vdac3 (Voltage-dependent anion-selective channel protein 3), Xenopus tropicalis [Q5M8U0]

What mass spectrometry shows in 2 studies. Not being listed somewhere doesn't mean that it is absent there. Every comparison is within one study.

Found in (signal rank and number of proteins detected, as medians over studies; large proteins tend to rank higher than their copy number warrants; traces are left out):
- toe tip [no. 340 of 2300 (1 study)]
- back skin [no. 340 of 2100 (1 study)]
- toe tip with claw [no. 500 of 2100 (1 study)]
- embryo [no. 510 of 1900 (1 study)]